TG 18:1_22:5_22:5

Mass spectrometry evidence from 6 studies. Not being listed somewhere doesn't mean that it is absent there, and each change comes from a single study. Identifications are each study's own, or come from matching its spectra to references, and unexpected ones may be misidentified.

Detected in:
whole body (Haemonchus contortus)	1 study
A375 cells (Homo sapiens)	1 study
MIA PaCa-2 cells (Homo sapiens)	1 study
testis (Mus musculus)	1 study
liver (Mus musculus)	1 study
bone marrow-derived macrophages (Mus musculus)	1 study

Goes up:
LPS plus IFNγ vs untreated — bone marrow-derived macrophages from mice — 2.6× (n=4)
hepatocyte-specific Fitm2 knockout vs floxed control — liver of chow-fed mice — 1.7× (n=5)

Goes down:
Fads2 knockout vs wild type — testis of 8-10 week old male C57BL/6J mice — 12× (n=3)